Fatty acids and bile acids in cecal contents of high-fat-fed C57BL/6J male mice

Male C57BL/6J mice, prone to diet-induced obesity, were fed a diet with 60% of calories from fat for 12 weeks, and cecal contents were collected after a short fast. The cecum holds a dense bacterial community that deconjugates and transforms host bile acids. Fatty acids and bile acids were measured by reversed-phase chromatography with negative-mode mass spectrometry.

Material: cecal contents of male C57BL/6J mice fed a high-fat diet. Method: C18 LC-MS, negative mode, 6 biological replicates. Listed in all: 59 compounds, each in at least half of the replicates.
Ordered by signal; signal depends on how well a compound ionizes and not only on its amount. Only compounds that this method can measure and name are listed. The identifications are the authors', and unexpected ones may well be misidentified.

- Deoxycholic acid
- Tauromuricholic acid
- Oleic acid
- alpha-Muricholic acid
- Linoleic acid
- Arachidonic acid
- Taurochenodeoxycholic acid
- Taurocholic acid
- Docosahexaenoic acid
- Palmitic acid
- Taurodeoxycholic acid
- Palmitoleic acid
- Eicosatrienoic acid
- Tauroursodeoxycholic acid
- Stearic acid
- alpha-Linolenic acid
- Adrenic acid
- Eicosenoic acid
- Eicosadienoic acid
- Docosapentaenoic acid
- Eicosapentaenoic acid
- 3-Hydroxyoctanoic acid
- 12-HETE
- 3-Hydroxyhexanoic acid
- 15-HETE
- Lauric acid
- Indoleacetic acid
- Capric acid
- Taurolithocholic acid
- 2-Hydroxyhexadecanoic acid
- Phenyllactic acid
- Myristic acid
- 13-Docosenoic acid
- Glucose
- Azelaic acid
- 4-Hydroxyphenylacetic acid
- 13-HODE
- Heptadecanoic acid
- Pentadecanoic acid
- Arachidic acid
- 2-Hydroxystearic acid
- Tridecanoic acid
- 16-Hydroxypalmitic acid
- Hexadecanedioic acid
- Dodecanedioic acid
- Tetradecanedioic acid
- 2-Hydroxyoleic acid
- Palmitoylethanolamide
- Undecanedioic acid
- Sebacic acid
- N-Formylmethionine
- Nonadecanoic acid
- N-Acetyltyrosine
- 12,13-DiHOME
- Myristoleic acid
- 17-Methylstearic acid
- Eicosanedioic acid
- 3-Hydroxydecanoic acid
- 3-Methyladipic acid

Deoxycholic acid, a secondary bile acid made by gut bacteria, is the most abundant signal, followed by tauro-conjugated muricholic acid. Muricholic acids are primary bile acids characteristic of mice. Dietary long-chain fatty acids such as oleic and linoleic acid are also prominent.